== Stab1 – Stabilin-1 in Mus musculus ==

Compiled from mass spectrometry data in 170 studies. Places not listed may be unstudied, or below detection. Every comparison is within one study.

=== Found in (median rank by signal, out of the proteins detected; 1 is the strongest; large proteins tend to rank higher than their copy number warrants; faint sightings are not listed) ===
- liver endothelial cells  #41 of 4100 (1 study)
- liver sinusoidal endothelial cells  #160 of 6500 (1 study)
- preosteoclasts  #310 of 5600 (1 study)
- bone marrow-derived macrophages  #550 of 5100 (11 studies, middle half 280 to 1400)
- bEnd.3 cells  #690 of 5300 (2 studies, 560 to 820)
- cardiac endothelial cells  #710 of 2100 (1 study)
- dorsal root ganglion macrophages  #700 of 1900 (1 study)
- mammary xenograft tumor (Homo sapiens with Mus musculus)  #1800 of 8100 (1 study)
- brown adipose tissue  #1500 of 5300 (3 studies, 1300 to 3800)
- aorta  #1400 of 4600 (2 studies, 980 to 1800)
- back skin dermis  #950 of 1900 (1 study)
- kidney glomerulus  #2100 of 8800 (1 study)
- ear dermis  #1100 of 2000 (1 study)
- cerebrospinal fluid  #1100 of 1900 (1 study)
- thoracic aorta  #2300 of 7900 (1 study)
- blood plasma  #1300 of 2400 (1 study)
- peritoneal macrophages  #2200 of 6800 (1 study)
- subcutaneous white adipose tissue  #2100 of 6100 (3 studies, 2000 to 2700)
- left atrium  #2100 of 5300 (2 studies, 1400 to 2700)
- epididymal white adipose tissue  #2300 of 6200 (3 studies, 2100 to 3200)
- right atrium  #2200 of 5500 (2 studies, 1500 to 2900)
- cardiac outflow tract  #2400 of 6200 (1 study)
- J774A.1 cells  #2400 of 5900 (1 study)
- peritoneal exudate cells  #2200 of 4700 (1 study)
- cultured microglia  #2700 of 7000 (1 study)
- gonadal adipose tissue  #2600 of 6400 (1 study)
- subcutaneous adipose tissue  #2600 of 6200 (2 studies, 1700 to 3400)
- sciatic nerve  #2700 of 6700 (4 studies, 2000 to 3700)
- visceral adipose tissue  #2600 of 6300 (2 studies, 2300 to 3000)
- diaphragm  #2600 of 6100 (1 study)
- adipose tissue  #2800 of 6500 (1 study)
- fetal liver HSPCs  #2200 of 3800 (1 study)
- heart  #2500 of 4800 (12 studies, middle half 2300 to 2900)
- liver  #2700 of 5700 (51 studies, middle half 2300 to 3400)
- right ventricle  #2600 of 4900 (2 studies, 2100 to 3000)
- cardiomyocytes  #2700 of 5500 (1 study)
- ovary  #3100 of 6900 (2 studies, 2600 to 3600)
- heart left ventricle  #2600 of 4700 (2 studies, 2400 to 2800)
- peritoneal mast cells  #2600 of 4700 (1 study)
- circle of Willis  #2400 of 4000 (1 study)
- glomerulus  #3000 of 6200 (4 studies, 2300 to 3900)
- lung  #3100 of 6600 (11 studies, middle half 1900 to 3500)
- glomeruli  #4000 of 9700 (1 study)
- jejunum  #3500 of 7600 (2 studies, 3000 to 4100)
- paw skin  #3400 of 6900 (2 studies, 3200 to 3600)
- large intestine  #3600 of 7300 (1 study)
- gonadal white adipocytes  #3700 of 7600 (1 study)
- testis  #3700 of 7200 (5 studies, 880 to 5200)
- somites  #3800 of 7500 (1 study)
- stomach  #3900 of 7700 (3 studies, 3500 to 5300)
- colon  #4100 of 8200 (4 studies, 2600 to 6900)
- microglia  #3700 of 6700 (6 studies, 2400 to 5100)
- spleen  #4100 of 7800 (6 studies, 2500 to 4900)
- embryo head  #4000 of 7400 (1 study)
- distal colon  #3700 of 6000 (1 study)
- cortex  #4000 of 6700 (1 study)
- bone marrow  #4300 of 7600 (2 studies, 2900 to 5700)
- hippocampus  #4100 of 6800 (1 study)
- brain  #4500 of 8300 (2 studies, 4100 to 4900)
- hepatocytes  #3800 of 5900 (2 studies, 2700 to 4800)
- skeletal muscle  #4400 of 7500 (2 studies, 3200 to 5600)
- proximal colon  #3900 of 5900 (1 study)
- lung tumor  #3800 of 5500 (1 study)
- neuroblastoma tumor  #4800 of 8200 (2 studies, 3800 to 5900)
- femur  #4200 of 6200 (1 study)
- kidney  #4300 of 6300 (8 studies, middle half 2800 to 4600)
- NIH-3T3 cells  #4600 of 6800 (1 study)
- intestine  #4900 of 7800 (2 studies, 4900 to 5000)
- anterior presomitic mesoderm  #4900 of 7500 (1 study)
- posterior presomitic mesoderm  #4900 of 7400 (1 study)
- cerebral cortex  #4700 of 6800 (1 study)

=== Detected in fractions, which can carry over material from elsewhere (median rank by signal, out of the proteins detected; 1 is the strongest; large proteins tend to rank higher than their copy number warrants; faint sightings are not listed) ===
- bone marrow-derived macrophages, phagosomes  #8 of 2100 (1 study)
- dermal microvascular endothelial cells, extracellular vesicles  #47 of 3300 (1 study)
- brain endothelial cells, culture medium  #43 of 2000 (1 study)
- small intestinal epithelial cells, membranes  #620 of 6400 (1 study)
- macrophages, ribosomes  #420 of 1400 (1 study)
- astrocytes, culture medium  #700 of 3400 (1 study)
- heart left ventricle, soluble fraction  #1300 of 5500 (1 study)

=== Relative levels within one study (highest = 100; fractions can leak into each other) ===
- left atrium 100, right atrium 92, right ventricle 45, left ventricle 37
- liver 100, kidney 36, brain 27
- cultured microglia 100, microglia 28
- liver 100, kidney 50, brain 48
- subcutaneous white adipose tissue 100, gonadal adipose tissue 71, liver 70, spleen 60, down to kidney 36
- fractions of neural stem cells: nucleus 100, whole 43, cytosol 15

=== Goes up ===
- membrane fraction of bone marrow cells from INR leukemic mice co-cultured with bone marrow endothelial cells; Compound 27 Elovl1 inhibitor (7 days) vs vehicle: 2× (n=3)
- bone marrow-derived macrophages differentiated in vitro with M-CSF from C57BL/6J mice; LPS plus dexamethasone vs LPS alone (24 h): 1.7× (n=4)
- interscapular brown adipose tissue of mice; high-fat diet vs normal chow diet: 1.8× (n=4)
- epididymal visceral white adipose tissue of mice; 8 weeks high-fat diet vs 8 weeks regular chow: 11× (n=5)
- epididymal visceral white adipose tissue of mice; 4 weeks high-fat diet then 4 weeks chow vs 8 weeks regular chow: 7.6× (n=5)
- heart tissue of mice; heterozygous Chchd10 mutant knock-in vs wild type: 1.6× (n=4)
- extracted fraction of kidneys from mice; Pkd1nl/nl vs wild type: quantified only in Pkd1 nl/nl (n=4)
- kidney of mice with hepatocyte-specific Uox deletion and control mice; liver-specific Uox knockout vs control: 2.2× (n=6)
- sciatic nerve of 4-week-old female mice; spared nerve injury vs sham surgery, 7 days after: 1.6× (n=6)
- sciatic nerve of 4-week-old male mice; spared nerve injury vs sham surgery, 7 days after: 1.6× (n=6)
- sciatic nerve of 4-week-old male mice; spared nerve injury vs sham surgery, 14 days after: 1.7× (n=6)
- testis of six-week-old male C57 mice; NHWD870 (4 mg/kg, 3 weeks) vs untreated: 1.4× (n=3)

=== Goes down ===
- bone marrow-derived macrophages from mice; LPS (24 h) vs untreated, wild type: 1.8× (n=3)
- bone marrow-derived macrophages from mice; LPS (48 h) vs untreated, wild type: 1.6× (n=3)
- bone marrow-derived macrophages of C57BL/6 mice differentiated in culture with CSF1; LPS vs untreated: 1.6× (n=3)
- bone marrow-derived macrophages differentiated in vitro with M-CSF from C57BL/6J mice; LPS (10 ng/ml, 24 h) vs untreated: 1.8× (n=4)
- 20,000×g organelle pellet of bone marrow-derived macrophages from mice; Spg11 knockout vs wild type, both after LPS priming and intracellular LPS: 1.5× (n=4)
- small extracellular vesicles from mouse brain endothelial cells; 1 µM angiotensin II vs control: 1.5× (n=3)
- inguinal white adipose tissue of adult male C57BL/6J mice; high-fat diet-induced obesity vs chow-fed control: 1.9× (n=5)
- intestinal epithelial cells isolated from the colon of mice; wild-type Citrobacter rodentium infection vs uninfected: 1.5× (n=2)
- kidney of C57BL/6J mice; 4 weeks vs 1 week of age: 1.8× (n=10)
- liver of C57BL/6J mice; 4 weeks vs 1 week of age: 1.5× (n=10)
- mouse macrophages in culture; Neisseria OMVs (50 µg/mL, 24 h) vs PBS: 5.6× (n=3)
- CD11b-positive microglia isolated from cerebrum of mice; APP NL-G-F knock-in vs wild type, 12 months old: 2.8× (n=3)
- purified monocytic myeloid-derived suppressor cells differentiated ex vivo from bone marrow of C57BL/6 mice vs ex vivo differentiated bone marrow-derived myeloid cells of C57BL/6 mice cultured in B16F0-MCSF conditioned medium; monocytic MDSC vs TAM: 7.4× (n=3)
- primary hepatocytes isolated from liver of adult male C57BL/6NTac mice and 2D-cultured vs liver of adult male C57BL/6NTac mice; 24 h 2D culture of primary hepatocytes vs whole liver: quantified only in Liver (n=8)

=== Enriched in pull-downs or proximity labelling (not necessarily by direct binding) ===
- streptavidin pull-downs of V5-FZD4-BioID from mouse bEnd.3 brain endothelial cells vs streptavidin pull-downs of GFP-BioID from mouse bEnd.3 brain endothelial cells; FZD4-BioID pull-down vs GFP-BioID pull-down: 14× (n=2)
- streptavidin pull-downs of APEX2-biotinylated proteins from the substantia nigra pars compacta of adult mice with Anxa1-Cre-targeted dopamine neurons; Anxa1-Cre APEX2 pull-down vs Cre-negative control, Lrrk2 G2019S vehicle: 5.4× (n=3)

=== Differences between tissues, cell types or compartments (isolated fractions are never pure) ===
- Mus musculus; brain capillary fraction vs whole brain lysate: 7.3× higher (n=4)
- Mus musculus nuclear extract; kidney vs liver, ZT4: 3.6× lower (n=3)
- Mus musculus nuclear extract; kidney vs liver, ZT7: 3.7× lower (n=3)
- Mus musculus nuclear extract; kidney vs liver, ZT10: 4.1× lower (n=3)
- heart tissue of mice; left atrium vs left ventricle: 2.7× higher (n=3)
- Mus musculus; liver vs brain: 3.7× higher (n=2)
- Mus musculus; liver vs brain: 2.1× higher (n=2)
- mouse neural stem cells; nucleus vs whole cell input: 2.3× higher (n=4)
- mouse neural stem cells; nucleus vs cytosol: 6.3× higher (n=4)
- heart tissue of mice; right atrium vs right ventricle: 2× higher (n=3)